## Cytosolic proteome of Rhizobium favelukesii LPU83 grown at neutral pH (rows 1–451 of 1805)

Rhizobium favelukesii LPU83 is an acid-tolerant rhizobium that nodulates alfalfa. Here cells were grown at pH 7 to mid-exponential phase, broken with glass beads, and the supernatant left after ultracentrifugation at 100,000 g was taken as the cytosolic fraction. Because whole cells were disrupted, this soluble fraction also holds periplasmic contents.

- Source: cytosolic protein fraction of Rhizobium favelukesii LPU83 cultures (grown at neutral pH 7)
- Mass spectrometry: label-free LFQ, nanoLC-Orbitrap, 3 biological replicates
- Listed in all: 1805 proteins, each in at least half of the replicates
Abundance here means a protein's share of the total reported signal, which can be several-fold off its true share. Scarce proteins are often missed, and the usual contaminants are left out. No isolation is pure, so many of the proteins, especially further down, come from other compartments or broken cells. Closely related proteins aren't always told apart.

groL (60 kDa chaperonin): 6.3%; tufB (Elongation factor Tu): 2.4%; livK (Leu/Ile/Val-binding protein homolog 2): 1.6%; aapJ (Putative amino-acid ABC transporter-binding protein yhdW): 1.5%; dppA1 (Periplasmic dipeptide transport protein Dipeptide-binding protein): 1.3%; mdh3 (Malate dehydrogenase): 1.1%; sbpA (Multiple sugar-binding periplasmic protein sbpA Sugar-binding protein A): 1.1%; groS (10 kDa chaperonin): 1%; aglE (Alpha-glucosides-binding periplasmic protein aglE): 1%; hrm (Integration host factor subunit alpha Short): 1%; rpoB (DNA-directed RNA polymerase subunit beta): 0.96%; dnaK (Chaperone protein DnaK): 0.92%; rpsA (30S ribosomal protein S1): 0.91%; gap (Glyceraldehyde-3-phosphate dehydrogenase): 0.86%; fusA2 (Elongation factor G): 0.83%; icdA (Isocitrate dehydrogenase): 0.82%; pdhB (Pyruvate dehydrogenase E1 component subunit beta): 0.81%; sucC (Succinate--CoA ligase): 0.77%; serC (Phosphoserine aminotransferase): 0.76%; LPU83_0238 (Putative outer membrane lipoprotein): 0.75%; atpD (ATP synthase subunit beta): 0.74%; sucD (Succinate--CoA ligase): 0.73%; eno (Enolase): 0.73%; pnp (Polyribonucleotide nucleotidyltransferase): 0.7%; gltA (Citrate synthase): 0.69%; pyc (Pyruvate carboxylase): 0.67%; serA (D-3-phosphoglycerate dehydrogenase): 0.6%; sbp (Sulfate-binding protein): 0.6%.
LPU83_2223 (Amino acid ABC transporter substrate-binding protein): 0.59%; tkt (Transketolase): 0.57%; frcB (HTH-type transcriptional repressor purR Purine nucleotide synthesis repressor): 0.57%; tal (Transaldolase): 0.57%; rpoC (DNA-directed RNA polymerase subunit beta): 0.55%; rpsB (30S ribosomal protein S2): 0.54%; glnA (Glutamine synthetase): 0.54%; rpoA (DNA-directed RNA polymerase subunit alpha): 0.53%; rpsP (30S ribosomal protein S16): 0.53%; cspA3 (Putative cold shock protein y4cH): 0.5%; metK (S-adenosylmethionine synthetase): 0.5%; atpA (ATP synthase subunit alpha): 0.48%; pdhC (Acetyltransferase component of pyruvate dehydrogenase complex): 0.48%; exoN (UTP--glucose-1-phosphate uridylyltransferase): 0.47%; rpsG (30S ribosomal protein S7): 0.47%; sucA (2-oxoglutarate dehydrogenase E1 component): 0.47%; asd (Aspartate-semialdehyde dehydrogenase): 0.46%; phbA (Acetyl-CoA C-acetyltransferase): 0.45%; glyA (Serine hydroxymethyltransferase): 0.43%; pdhA (Pyruvate dehydrogenase E1 component subunit alpha): 0.42%; ctpA (Carboxyl-terminal processing protease): 0.42%; rplO (50S ribosomal protein L15): 0.41%; rplS (50S ribosomal protein L19): 0.4%; rplB (50S ribosomal protein L2): 0.39%; sodB (Superoxide dismutase): 0.38%; tig (Trigger factor): 0.37%; ilvC (Ketol-acid reductoisomerase (NADP(+))): 0.37%; ahcY1 (Adenosylhomocysteinase): 0.37%.
LPU83_2243 (DUF2059 domain-containing protein): 0.35%; rplA (50S ribosomal protein L1): 0.35%; bmpA (Basic membrane protein A2 Immunodominant antigen P39): 0.35%; rpsI (30S ribosomal protein S9): 0.34%; lpd (Dihydrolipoyl dehydrogenase): 0.33%; LPU83_2520 (Peroxidase): 0.33%; dppA3 (ABC transporter): 0.33%; LPU83_2139 (6-phosphogluconate dehydrogenase, decarboxylating): 0.32%; etfA (Electron transfer flavoprotein subunit alpha): 0.31%; tsf (Elongation factor Ts): 0.31%; rplE (50S ribosomal protein L5): 0.31%; rpsD (30S ribosomal protein S4): 0.31%; zwf1 (Glucose-6-phosphate 1-dehydrogenase): 0.3%; fbaB (Fructose-bisphosphate aldolase): 0.3%; nusA (Transcription termination/antitermination protein NusA): 0.3%; aatA (Aminotransferase): 0.3%; pgi (Glucose-6-phosphate isomerase): 0.3%; sucB (Dihydrolipoyllysine-residue succinyltransferase component of 2-oxoglutarate dehydrogenase complex): 0.3%; rpsH (30S ribosomal protein S8): 0.3%; rplY (50S ribosomal protein L25): 0.29%; ppiB (Peptidyl-prolyl cis-trans isomerase): 0.29%; rpsE (30S ribosomal protein S5): 0.28%; ileS (Isoleucine--tRNA ligase): 0.28%; pyk (Pyruvate kinase): 0.27%; rplJ (50S ribosomal protein L10): 0.27%; LPU83_3188 (Golgi apparatus protein 1 homolog): 0.27%; ndk (Nucleoside diphosphate kinase): 0.27%; oppA (Oligopeptide ABC transporter, substrate-binding protein): 0.27%.
eda (2-dehydro-3-deoxyphosphogluconate aldolase / 4-hydroxy-2-oxoglutarate aldolase): 0.27%; LPU83_3186 (Uncharacterized protein): 0.26%; etfB (Electron transfer flavoprotein subunit beta): 0.26%; sfuA (Iron(III) ABC transporter, substrate-binding protein): 0.25%; acnA (Aconitate hydratase): 0.25%; lpdA (Dihydrolipoyl dehydrogenase): 0.25%; purL (Phosphoribosylformylglycinamidine synthase subunit PurL): 0.24%; ompA3 (Outer membrane protein A Outer membrane protein II): 0.24%; pgk (Phosphoglycerate kinase): 0.23%; rplF (50S ribosomal protein L6): 0.22%; pgm (Phosphoglucomutase): 0.22%; ppiD3 (Peptidyl prolyl cis-trans isomerase D signal peptide protein): 0.22%; cspA1 (Cold shock protein cspJ): 0.22%; carB (Carbamoyl-phosphate synthase large chain): 0.22%; rplC (50S ribosomal protein L3): 0.21%; potF (Putrescine-binding periplasmic protein): 0.21%; tolB3 (Protein TolB): 0.21%; rpsS (30S ribosomal protein S19): 0.21%; hslU (ATP-dependent protease ATPase subunit HslU): 0.21%; rplR (50S ribosomal protein L18): 0.2%; gcvP (Glycine dehydrogenase (decarboxylating)): 0.2%; clpP3 (ATP-dependent Clp protease proteolytic subunit): 0.2%; LPU83_2786 (Putative ABC transporter extracellular-binding protein yurO): 0.2%; argG (Argininosuccinate synthase): 0.2%; proS (Proline--tRNA ligase): 0.2%; LPU83_0562 (Putative osmoprotectant uptake system substrate-binding protein osmF): 0.19%; rplK (50S ribosomal protein L11): 0.19%; rpsQ (30S ribosomal protein S17): 0.19%.
rplL (50S ribosomal protein L7/L12): 0.19%; grlA (Glutaredoxin): 0.19%; cpo1 (Non-heme chloroperoxidase): 0.19%; galE5 (UDP-glucose 4-epimerase): 0.18%; purA (Adenylosuccinate synthetase): 0.18%; dme (Malate dehydrogenase (Oxaloacetate-decarboxylating)(NADP+)): 0.18%; rpsC (30S ribosomal protein S3): 0.18%; LPU83_3744 (Family 1 extracellular solute-binding protein): 0.18%; LPU83_4098 (NADPH-dependent FMN reductase): 0.18%; rpsF (30S ribosomal protein S6): 0.18%; braC (Leu/Ile/Val-binding protein LIV-BP): 0.18%; ilvI (Acetolactate synthase): 0.17%; trxA1 (Thioredoxin): 0.17%; LPU83_0073 (Putative semialdehyde dehydrogenase protein): 0.17%; clpB (Chaperone protein ClpB): 0.17%; rpsL (30S ribosomal protein S12): 0.17%; pheT (Phenylalanine--tRNA ligase beta subunit): 0.17%; aglA1 (Alpha-glucosidase): 0.17%; ampS (Putative aminopeptidase protein): 0.17%; LPU83_0323 (Oxidoreductase protein): 0.17%; rplM (50S ribosomal protein L13): 0.17%; infB (Translation initiation factor IF-2): 0.17%; valS (Valine--tRNA ligase): 0.16%; LPU83_1069 (Putative peroxiredoxin protein): 0.16%; purB (Adenylosuccinate lyase): 0.16%; LPU83_pLPU83d_0751 (Transcriptional regulator): 0.16%; aspS (Aspartyl-tRNA synthetase): 0.16%; rplI (50S ribosomal protein L9): 0.16%.
LPU83_4095 (Putative amino acid ABC transporter, substrate-binding protein): 0.16%; fabG3 (3-ketoacyl-(Acyl-carrier-protein) reductase NodG): 0.16%; LPU83_0860 (Phasin domain-containing protein): 0.16%; noeJ (Mannose-1-phosphate guanylyltransferase/mannose-6-phosphate isomerase): 0.15%; ptrB (Oligopeptidase B): 0.15%; rplW (50S ribosomal protein L23): 0.15%; LPU83_0256 (Putative peptide ABtransporter, substrate-binding protein): 0.15%; rplX (50S ribosomal protein L24): 0.15%; adhC (S-(hydroxymethyl)glutathione dehydrogenase): 0.15%; pckA (Phosphoenolpyruvate carboxykinase): 0.15%; rpsT (30S ribosomal protein S20): 0.15%; rho (Transcription termination factor Rho): 0.15%; rpsM (30S ribosomal protein S13): 0.15%; fabB (3-oxoacyl-(Acyl carrier protein) synthase I): 0.15%; LPU83_1464 (L,D-TPase catalytic domain-containing protein): 0.15%; dop (Serine protease DO-like protease): 0.15%; cysB (Cysteine synthase A): 0.15%; rpmB (50S ribosomal protein L28): 0.15%; fumC (Fumarate hydratase class II): 0.15%; clpP1 (ATP-dependent Clp protease proteolytic subunit): 0.15%; frr (Ribosome-recycling factor): 0.14%; LPU83_2776 (Spermidine/putrescine transport system substrate-binding protein): 0.14%; katG (Catalase-peroxidase): 0.14%; metG (Methionine--tRNA ligase): 0.14%; purH (Bifunctional purine biosynthesis protein PurH): 0.14%; gpmA (2,3-bisphosphoglycerate-dependent phosphoglycerate mutase): 0.13%; cpdB (Bifunctional 2,3-cyclic nucleotide 2-phosphodiesterase/3-nucleotidase periplasmic protein): 0.13%; ppa (Inorganic pyrophosphatase): 0.13%.
trpB (Tryptophan synthase beta chain): 0.13%; LPU83_pLPU83d_1825 (ABC-type sugar transport system, periplasmic component): 0.13%; LPU83_0985 (Putative UDP-N-acetylglucosamine-peptide N-acetylglucosaminyltransferase SPINDLY): 0.13%; pstS (Phosphate-binding protein pstS PBP): 0.13%; rne (Ribonuclease E): 0.13%; rpsR (30S ribosomal protein S18): 0.13%; guaB (Inosine-5-monophosphate dehydrogenase): 0.13%; LPU83_4194 (Putative conserved protein): 0.13%; nrd1 (Ribonucleoside-diphosphate reductase alpha chain): 0.12%; LPU83_3213 (Histidine phosphotransferase ChpT): 0.12%; adk (Adenylate kinase): 0.12%; dnaN (DNA polymerase III subunit beta): 0.12%; gatB (Aspartyl/glutamyl-tRNA(Asn/Gln) amidotransferase subunit B): 0.12%; glk (Glucokinase): 0.12%; rplQ (50S ribosomal protein L17): 0.12%; hupT1 (DNA-binding protein HU-beta): 0.12%; LPU83_3058 (Aldehyde dehydrogenase (NAD+)): 0.11%; metZ (O-succinylhomoserine sulfhydrylase): 0.11%; fabI (Enoyl-[acyl-carrier-protein] reductase): 0.11%; LPU83_3997 (2,5-diketo-D-gluconate reductase): 0.11%; dcp (Peptidyl-dipeptidase Dcp): 0.11%; LPU83_0089 (Cephalosporin hydroxylase): 0.11%; rpsO (30S ribosomal protein S15): 0.11%; metH (5-methyltetrahydrofolate-homocysteinemethyltransferase): 0.11%; LPU83_3959 (Putative conserved protein): 0.11%; thrS (Threonine--tRNA ligase): 0.11%; LPU83_2204 (6-phosphogluconate dehydrogenase NAD-binding): 0.11%; lysC (Aspartokinase): 0.11%.
proX (Glycine betaine-binding periplasmic protein): 0.11%; gnd (6-phosphogluconate dehydrogenase): 0.11%; exoF (Exopolysaccharide production protein exoF): 0.11%; nifUch1 (Nitrogen fixation protein): 0.11%; ssb (Single-stranded DNA-binding protein): 0.11%; osmC (Osmotically inducible protein): 0.1%; dapAf2 (Dihydrodipicolinate synthase): 0.1%; argB (Acetylglutamate kinase): 0.1%; alaS3 (Alanine--tRNA ligase): 0.1%; rplT (50S ribosomal protein L20): 0.1%; LPU83_1454 (Transmembrane protein): 0.1%; LPU83_pLPU83d_0203 (Large extracellular alpha-helical protein): 0.1%; grpE (Protein GrpE): 0.1%; pepF (Oligoendopeptidase F): 0.1%; LPU83_2710 (X-Pro aminopeptidase): 0.1%; murA (UDP-N-acetylglucosamine 1-carboxyvinyltransferase): 0.1%; cysK (Cysteine synthase): 0.1%; guaA3 (GMP synthase [glutamine-hydrolyzing]): 0.1%; LPU83_2367 (Hydroxyacylglutathione hydrolase): 0.1%; purF (Amidophosphoribosyltransferase): 0.099%; fabI1 (Enoyl-[acyl-carrier-protein] reductase): 0.099%; trpE (Anthranilate synthase): 0.099%; fabD (Malonyl CoA-acyl carrier protein transacylase): 0.099%; dapA3 (4-hydroxy-tetrahydrodipicolinate synthase): 0.098%; LPU83_0209 (Putative leucine aminopeptidase protein): 0.098%; LPU83_3992 (Putative amino acid ABC transporter, substrate-binding protein): 0.098%; rpsJ (30S ribosomal protein S10): 0.098%; argD (Acetylornithine aminotransferase): 0.097%.
sdhA (Succinate dehydrogenase flavoprotein subunit): 0.097%; LPU83_0373 (Putative iron-regulated protein): 0.096%; pfp (Pyrophosphate--fructose 6-phosphate 1-phosphotransferase): 0.095%; LPU83_3955 (3-oxoacyl-[acyl-carrier-protein] reductase): 0.094%; hmuS (Hemin transport protein hmuS): 0.094%; pepA (Probable cytosol aminopeptidase): 0.094%; LPU83_3483 (UPF0339 protein): 0.094%; LPU83_3544 (5-nucleotidase): 0.093%; gatA (Glutamyl-tRNA(Gln) amidotransferase subunit A): 0.093%; LPU83_4002 (Outer-membrane lipoprotein carrier protein): 0.092%; rpmD (50S ribosomal protein L30): 0.092%; ppiD1 (Peptidyl-prolyl cis-trans isomerase D): 0.092%; dapD (2,3,4,5-tetrahydropyridine-2,6-dicarboxylate N-succinyltransferase): 0.092%; LPU83_2759 (Putative ABC transporter ATP-binding protein): 0.091%; nusG (Transcription termination/antitermination protein NusG): 0.091%; LPU83_2131 (3-oxoacyl-(Acyl carrier protein) synthase II): 0.09%; mltB3 (Membrane-bound lytic murein transglycosylase B): 0.09%; aroG (Phospho-2-dehydro-3-deoxyheptonate aldolase): 0.09%; rpmE (50S ribosomal protein L31): 0.09%; rplD (50S ribosomal protein L4): 0.09%; LPU83_0686 (Alkyl hydroperoxide reductase AhpD): 0.09%; phyR (Phyllosphere-induced regulator phyR): 0.089%; LPU83_3144 (Tat pathway signal sequence domain protein): 0.088%; rplV (50S ribosomal protein L22): 0.088%; LPU83_pLPU83d_1817 (Putative nucleoside-diphosphate sugar epimerase): 0.088%; carA (Carbamoyl-phosphate synthase small chain): 0.087%; secA (Protein translocase subunit SecA): 0.087%; galM (Aldose 1-epimerase): 0.087%.
hmuT (Vitamin B12-binding protein): 0.086%; LPU83_0106 (Putative sugar kinase protein): 0.085%; argC (N-acetyl-gamma-glutamyl-phosphate reductase): 0.084%; sufS (Cysteine desulfurase): 0.084%; LPU83_1952 (Putative conserved protein): 0.084%; thuE (Putative ABC transporter-binding protein DR_1438): 0.083%; noeK (Phosphomannomutase): 0.083%; rpsN (30S ribosomal protein S14): 0.081%; upp (Uracil phosphoribosyltransferase): 0.081%; gguC (GguC protein): 0.081%; gltX1 (Glutamyl-tRNA synthetase): 0.081%; infA (Translation initiation factor IF-1): 0.081%; LPU83_2460 (Invasion protein B Invasion-associated locus protein B): 0.08%; yeaG (Uncharacterized protein): 0.08%; LPU83_pLPU83d_0057 (Putative D-xylulose reductase): 0.08%; greA (Transcription elongation factor GreA): 0.079%; infC (Translation initiation factor IF-3): 0.079%; LPU83_4166 (Putative conserved protein): 0.079%; LPU83_3621 (ABC transporter substrate-binding protein): 0.078%; hipO3 (Hippurate hydrolase): 0.078%; accB (Cetyl-CoA carboxylase biotin carboxyl carrier protein): 0.077%; leuS (Leucine--tRNA ligase): 0.076%; fabA (3-hydroxydecanoyl-[acyl-carrier-protein] dehydratase): 0.076%; LPU83_0926 (Aldo-keto reductase family 1 member C1 homolog): 0.076%; typA (GTP-binding protein): 0.075%; atpG3 (ATP synthase gamma chain): 0.075%; LPU83_2262 (Putative cell agglutination protein PB2C8,01): 0.075%; purM (Phosphoribosylformylglycinamidine cyclo-ligase): 0.075%.
gyrA (DNA gyrase subunit A): 0.074%; rplN (50S ribosomal protein L14): 0.073%; dcd (dCTP deaminase): 0.072%; argS (Arginine--tRNA ligase): 0.071%; LPU83_0156 (Putative conserved protein): 0.071%; thuA (ThuA-like domain-containing protein): 0.07%; ppiA (Peptidyl-prolyl cis-trans isomerase): 0.07%; adh (Alcohol dehydrogenase (NADP+) protein): 0.07%; pgl (6-phosphogluconolactonase): 0.07%; PYGL (Alpha-1,4 glucan phosphorylase): 0.069%; rpiA (Ribose-5-phosphate isomerase A): 0.069%; metC (Cystathionine beta-lyase): 0.069%; LPU83_0937 (Glutathione S-transferase): 0.069%; nerA (N-ethylmaleimide reductase): 0.068%; LPU83_3644 (Inner membrane protein yebE): 0.068%; LPU83_0951 (Uncharacterized protein): 0.068%; mtlK (Mannitol 2-dehydrogenase): 0.068%; LPU83_2132 (3-oxoacyl-[acyl-carrier-protein] synthase II): 0.068%; cysD3 (O-acetylhomoserine (Thiol)-lyase): 0.068%; rnd (Ribonuclease D): 0.067%; cysD1 (Sulfate adenylyltransferase subunit 2): 0.066%; glgC (Glucose-1-phosphate adenylyltransferase): 0.066%; nolR3 (Nodulation protein nolR): 0.066%; clpX (ATP-dependent Clp protease ATP-binding subunit ClpX): 0.066%; tldD (Protein tldD homolog): 0.066%; prsA (Ribose-phosphate pyrophosphokinase): 0.065%; LPU83_0203 (Peptide ABC transporter substrate-binding protein): 0.065%; pyrC3 (Dihydroorotase): 0.065%.
gsh1 (Glutamate-cysteine ligase): 0.065%; LPU83_pLPU83b_0277 (Glucan 1,4-alpha-glucosidase): 0.065%; LPU83_2150 (Putative aldo/keto reductase): 0.064%; LPU83_pLPU83d_1818 (Alkyl hydroperoxide reductase AhpD): 0.064%; sufC (Phosphate import ATP-binding protein pstB): 0.064%; exoK (Glycoside hydrolase family protein): 0.064%; trpD (Anthranilate phosphoribosyltransferase): 0.063%; pepN (Aminopeptidase N): 0.062%; hisS (Histidine--tRNA ligase): 0.062%; cobS3 (Cobaltochelatase): 0.062%; rosR (Transcriptional regulatory protein rosR Nodulation competitiveness determinant): 0.062%; bioA3 (Beta-alanine-pyruvate transaminase): 0.062%; fucU (L-fucose mutarotase): 0.062%; ribA (3,4-dihydroxy-2-butanone 4-phosphate synthase): 0.061%; argH (Argininosuccinate lyase): 0.061%; cobW3 (COBW domain-containing protein 2 Cobalamin synthetase W domain-containing protein 2): 0.061%; ada3 (Lipolytic protein G-D-S-L family): 0.06%; gshB (Glutathione synthetase): 0.06%; LPU83_0090 (Putative methyltransferase): 0.06%; glgB (1,4-alpha-glucan branching enzyme GlgB): 0.059%; hisC3 (Histidinol-phosphate aminotransferase): 0.059%; xylA (Xylose isomerase): 0.058%; lysS (Lysine--tRNA ligase): 0.058%; msrA (Peptide methionine sulfoxide reductase MsrA): 0.058%; leuD (3-isopropylmalate dehydratase small subunit): 0.058%; rpmA (50S ribosomal protein L27): 0.058%; LPU83_pLPU83d_0749 (SyrB-like regulator): 0.057%; cysN (Sulfate adenylyltransferase subunit 1): 0.057%.
tyrS (Tyrosine--tRNA ligase): 0.057%; leuC (3-isopropylmalate dehydratase large subunit): 0.057%; secB (Protein-export protein SecB): 0.056%; glmM (Phosphoglucosamine mutase): 0.056%; LPU83_0927 (DUF305 domain-containing protein): 0.055%; LPU83_pLPU83b_0279 (FAD dependent oxidoreductase): 0.055%; metQ (Lipoprotein): 0.055%; accC (Biotin carboxylase): 0.055%; purC3 (Phosphoribosylaminoimidazole-succinocarboxamide synthase): 0.055%; serS (Serine--tRNA ligase): 0.055%; LPU83_pLPU83d_1364 (Uncharacterized protein): 0.055%; uvrA (UvrABC system protein A): 0.054%; efp (Elongation factor P): 0.054%; hisD (Histidinol dehydrogenase): 0.054%; trpA (Tryptophan synthase alpha chain): 0.054%; LPU83_2334 (Abhydrolase domain-containing protein 12): 0.054%; LPU83_3171 (Multidrug resistance protein mdtA Multidrug transporter mdtA): 0.053%; LPU83_1756 (UPF0173 metal-dependent hydrolase LPU83_1756): 0.053%; LPU83_4185 (Putative glutamate dehydrogenase): 0.053%; LPU83_pLPU83d_1905 (Dihydroxyacid dehydratase/phosphogluconate dehydratase): 0.053%; yggE (Uncharacterized protein): 0.053%; pheS (Phenylalanine--tRNA ligase alpha subunit): 0.052%; ilvH (Acetolactate synthase 3 regulatory subunit): 0.052%; rbsK1 (Ribokinase): 0.052%; rpoZ (DNA-directed RNA polymerase subunit omega): 0.051%; LPU83_2465 (DUF72 domain-containing protein): 0.051%; LPU83_3913 (Short-chain dehydrogenase/reductase SDR): 0.051%; tgt (Queuine tRNA-ribosyltransferase): 0.051%.
mdh1 (Iron-containing alcohol dehydrogenase): 0.05%; phbB (Acetoacetyl-CoA reductase): 0.05%; glyS (Glycine--tRNA ligase beta subunit): 0.05%; topA (DNA topoisomerase 1): 0.05%; psuG (Pseudouridine-5-phosphate glycosidase): 0.05%; LPU83_2459 (Putative binding protein BMEII0691): 0.05%; purS (Phosphoribosylformylglycinamidine synthase subunit PurS): 0.049%; tpiA (Triosephosphate isomerase): 0.049%; leuB (3-isopropylmalate dehydrogenase): 0.049%; hbdA (3-hydroxybutyryl-CoA dehydrogenase): 0.048%; glmS1 (Glutamine--fructose-6-phosphate aminotransferase [isomerizing]): 0.048%; trpS (Tryptophan--tRNA ligase): 0.048%; xylF (D-xylose transport system substrate-binding protein): 0.048%; tme (Malic enzyme): 0.048%; nadC (Putative nicotinate-nucleotide pyrophosphorylase): 0.048%; LPU83_3587 (Transglutaminase-like domain-containing protein): 0.048%; LPU83_pLPU83d_0103 (Ketoreductase domain-containing protein): 0.047%; hisC1 (Histidinol-phosphate aminotransferase): 0.047%; wrbA (NAD(P)H dehydrogenase (quinone)): 0.047%; aroC (Chorismate synthase): 0.047%; LPU83_1944 (Putative conserved protein): 0.046%; cynT (Carbonic anhydrase): 0.046%; chvI (Putative transcriptional regulator protein): 0.046%; aroA (3-phosphoshikimate 1-carboxyvinyltransferase): 0.046%; gloA3 (Lactoylglutathione lyase methylglyoxalase protein): 0.046%; LPU83_pLPU83d_1906 (Fumarylacetoacetate (FAA) hydrolase family protein): 0.046%; pepQ (Peptidase M24): 0.044%; LPU83_3776 (Putative lipoprotein): 0.044%.
fpr (Ferredoxin-NADP+ reductase): 0.043%; aat3 (Aminotransferase): 0.043%; aglA3 (Alpha-glucosidase): 0.043%; fhs (Formate--tetrahydrofolate ligase): 0.043%; murB (UDP-N-acetylenolpyruvoylglucosamine reductase): 0.043%; ntrC (Nitrogen assimilation regulatory protein): 0.042%; LPU83_4182 (Putative conserved protein): 0.042%; mocA1 (Aldo/keto reductase): 0.042%; pheA (Prephenate dehydratase protein): 0.042%; LPU83_pLPU83d_1816 (Cupin type-2 domain-containing protein): 0.042%; rpsK (30S ribosomal protein S11): 0.041%; cysI (Sulfite reductase (NADPH) protein): 0.041%; ptsN (Protein-N(Pi)-phosphohistidine-sugarphosphotransferase): 0.041%; rpmI (50S ribosomal protein L35): 0.041%; lonA (Lon protease): 0.041%; ftsZ1 (Cell division protein FtsZ): 0.04%; thrC (Threonine synthase): 0.04%; murC (UDP-N-acetylmuramate--L-alanine ligase): 0.04%; cysS (Cysteine--tRNA ligase): 0.04%; LPU83_4042 (Aldehyde dehydrogenase): 0.039%; pyrH (Uridylate kinase): 0.039%; edd (Phosphogluconate dehydratase): 0.039%; rpmF (50S ribosomal protein L32): 0.039%; rplP (50S ribosomal protein L16): 0.039%; frk (Fructokinase): 0.039%; LPU83_3246 (Multidrug resistance protein mdtA Multidrug transporter mdtA): 0.039%; sufB (UPF0051 protein): 0.039%; LPU83_0871 (Methylmalonate-semialdehyde dehydrogenase): 0.039%.
rpe (Ribulose-phosphate 3-epimerase): 0.038%; LPU83_0962 (SMP-30/gluconolaconase/LRE domain protein): 0.038%; LPU83_pLPU83c_0156 (MEKHLA domain-containing protein): 0.038%; LPU83_1080 (Putative hydrolase phosphatase protein): 0.038%; hss (Homospermidine synthase): 0.038%; nagZ (Beta-N-acetylhexosaminidase): 0.038%; rimP (Ribosome maturation factor RimP): 0.038%; LPU83_pLPU83d_0290 (Putative ABC-type transport system, periplasmic component/surface lipoprotein): 0.037%; glmU (Bifunctional protein GlmU): 0.037%; LPU83_0371 (Putative conserved protein): 0.037%; LPU83_1871 (Putative conserved protein): 0.037%; fabZ (3-hydroxyacyl-[acyl-carrier-protein] dehydratase FabZ): 0.037%; gst7 (Glutathione S-transferase): 0.037%; dksA (RNA polymerase-binding transcription factor DksA): 0.037%; LPU83_2300 (Protein bolA): 0.036%; mgpS (ATP-dependent DNA helicase protein): 0.036%; leuA (2-isopropylmalate synthase): 0.036%; LPU83_1075 (Putative processing protease protein): 0.036%; trxA3 (Putative thioredoxin): 0.036%; sseA (3-mercaptopyruvate sulfurtransferase): 0.036%; galE3 (NAD-dependent epimerase/dehydratase): 0.036%; LPU83_4170 (Putative membrane dipeptidase protein): 0.036%; LPU83_1091 (Na(+)/H(+) antiporter nhaA 1 Sodium/proton antiporter nhaA 1): 0.036%; gcvT3 (Aminomethyltransferase): 0.036%; LPU83_3014 (Activator of Hsp90 ATPase homologue 1/2-like C-terminal domain-containing protein): 0.035%; LPU83_3170 (Putative thiamine biosynthesis protein HI0357): 0.035%; LPU83_pLPU83d_1549 (Rhamnose ABC transporter, rhamnose-binding protein): 0.035%; dapA1 (Dihydrodipicolinate synthase): 0.035%.
potD (Spermidine/putrescine-binding periplasmic protein SPBP): 0.035%; LPU83_3442 (Probable transcriptional regulatory protein LPU83_3442): 0.035%; hmuV (Hemin import ATP-binding protein HmuV): 0.035%.

The GroEL chaperonin and elongation factor Tu lead the list, as expected for a growing bacterium. Several periplasmic substrate-binding proteins of ABC transporters for branched-chain amino acids, dipeptides and sugars rank near the top, showing that the soluble fraction carries periplasmic as well as cytoplasmic proteins. Enzymes of the citric acid cycle, pyruvate dehydrogenase and glycolysis are also abundant.